MRPL58 Mitochondrial ribosomal protein L58, Chlorocebus sabaeus [A0A0D9QX98]

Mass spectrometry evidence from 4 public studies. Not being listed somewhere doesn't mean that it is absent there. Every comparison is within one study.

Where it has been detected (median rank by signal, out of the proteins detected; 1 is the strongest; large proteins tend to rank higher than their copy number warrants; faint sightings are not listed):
Vero E6 cells; #1100 of 5100 (2 studies, 530 to 1700)
COS-7 cells; #1600 of 7900 (1 study)
Vero E6 cells (Chlorocebus sabaeus with Severe acute respiratory syndrome coronavirus 2); #1600 of 4400 (3 studies, 600 to 1800)